== Mouse dorsal root ganglia after brief stem cell factor exposure versus vehicle ==

Stem cell factor (SCF) is the only ligand of c-Kit, a receptor tyrosine kinase found on a subset of nociceptive sensory neurons and implicated in pain and nerve sprouting. Lumbar dorsal root ganglia from adult male C57BL/6 mice were treated ex vivo with 200 ng/mL recombinant SCF for a few minutes (reported as 5 or 10 min) or with vehicle, and the total proteome was compared.

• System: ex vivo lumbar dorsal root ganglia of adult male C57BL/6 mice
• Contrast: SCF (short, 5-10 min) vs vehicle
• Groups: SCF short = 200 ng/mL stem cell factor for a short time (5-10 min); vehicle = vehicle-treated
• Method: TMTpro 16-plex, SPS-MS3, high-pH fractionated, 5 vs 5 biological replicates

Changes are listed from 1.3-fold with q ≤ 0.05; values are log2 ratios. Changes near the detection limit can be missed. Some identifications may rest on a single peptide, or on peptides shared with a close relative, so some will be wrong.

Of 5354 proteins compared, none was higher and 1 lower in “SCF short” than in “vehicle”.

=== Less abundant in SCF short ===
Protein FAM162A (Fam162a) [Q9D6U8]: -0.9, 5/5 agree.

Within minutes of receptor activation, total protein levels are expected to change little. FAM162A, a small mitochondrial protein linked to hypoxia-induced apoptosis, is lower.